Phosphoinositide molecular species in control immortalized mouse embryonic fibroblasts

Phosphoinositides are phosphorylated forms of phosphatidylinositol that mark membranes and direct signalling and trafficking. Phosphorylation at the 3-, 4- and 5-positions of the inositol ring gives seven classes, and each class also varies in its two fatty acyl chains. Here the phosphoinositides of immortalized mouse embryonic fibroblasts carrying a control guide RNA were methylated and measured by supercritical fluid chromatography–tandem mass spectrometry, which separates the positional isomers.

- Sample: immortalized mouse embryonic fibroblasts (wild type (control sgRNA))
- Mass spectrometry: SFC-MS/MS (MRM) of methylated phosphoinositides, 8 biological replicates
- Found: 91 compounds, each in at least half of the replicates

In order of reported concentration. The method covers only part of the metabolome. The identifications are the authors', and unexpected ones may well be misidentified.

rank,molecule
1,PIP 38:4
2,"PIP2(4,5) 38:4"
3,"PIP2(4,5) 38:3"
4,"PIP2(4,5) 36:2"
5,PIP 38:3
6,PIP 38:5
7,"PIP2(4,5) 38:5"
8,PIP 36:2
9,PIP 36:4
10,"PIP2(4,5) 36:4"
11,PIP 34:1
12,"PIP2(4,5) 36:1"
13,PIP 36:1
14,"PIP2(4,5) 36:3"
15,"PIP2(4,5) 34:1"
16,PIP 36:3
17,PIP 34:2
18,"PIP2(4,5) 34:2"
19,PIP 38:2
20,"PIP2(3,5) 38:4"
21,PIP 40:5
22,"PIP2(4,5) 38:2"
23,"PIP2(4,5) 40:5"
24,PIP 40:6
25,PIP 40:4
26,"PIP2(3,4) 38:4"
27,"PIP2(3,5) 36:2"
28,"PIP2(3,5) 38:3"
29,PIP 32:1
30,PIP 38:6
31,"PIP2(4,5) 40:6"
32,"PIP2(4,5) 40:4"
33,"PIP2(4,5) 38:6"
34,PIP 36:5
35,PIP 40:7
36,"PIP2(4,5) 32:1"
37,"PIP2(3,5) 36:1"
38,PIP 32:0
39,"PIP2(3,4) 38:5"
40,PIP 40:3
41,PIP 34:0
42,"PIP2(3,5) 38:5"
43,"PIP2(3,5) 34:1"
44,PIP2 36:2
45,"PIP2(3,4) 38:3"
46,"PIP2(3,5) 36:3"
47,PIP 36:0
48,"PIP2(4,5) 36:5"
49,"PIP2(4,5) 34:0"
50,"PIP2(3,5) 36:4"
51,PIP 32:2
52,"PIP2(4,5) 36:0"
53,"PIP2(3,5) 38:2"
54,PIP2 36:1
55,"PIP2(4,5) 40:3"
56,"PIP2(4,5) 40:7"
57,"PIP2(4,5) 32:0"
58,PIP2 34:1
59,PIP 36:6
60,"PIP2(3,4) 36:4"
61,"PIP2(3,5) 34:2"
62,"PIP2(3,5) 40:6"
63,"PIP2(4,5) 32:2"
64,"PIP2(3,4) 38:2"
65,"PIP2(3,4) 36:3"
66,"PIP2(3,5) 40:5"
67,PIP2 34:2
68,PIP2 32:1
69,"PIP2(3,5) 32:1"
70,"PIP2(3,5) 40:4"
71,"PIP2(3,5) 38:6"
72,"PIP2(3,4) 40:4"
73,"PIP2(3,4) 40:5"
74,"PIP2(3,4) 40:6"
75,"PIP2(3,5) 34:0"
76,"PIP2(3,5) 36:0"
77,"PIP2(3,5) 36:5"
78,"PIP2(3,4) 36:5"
79,PIP2 32:0
80,"PIP2(3,4) 38:6"
81,"PIP2(3,5) 32:0"
82,"PIP2(3,5) 40:7"
83,"PIP2(3,5) 40:3"
84,PIP2 34:0
85,"PIP2(3,4) 40:7"
86,PIP2 36:0
87,"PIP2(3,4) 40:3"
88,"PIP2(4,5) 36:6"
89,"PIP2(3,5) 32:2"
90,PIP2 32:2
91,"PIP2(3,5) 36:6"

The 38:4 species, typically stearoyl-arachidonoyl, lead both the singly phosphorylated pool and PI(4,5)P2, the usual acyl pattern of mammalian inositol lipids. Rows labelled only PIP or PIP2 without positions are species whose isomer was not assigned. The 3-phosphorylated bisphosphates are minor, and many of their species were not detected.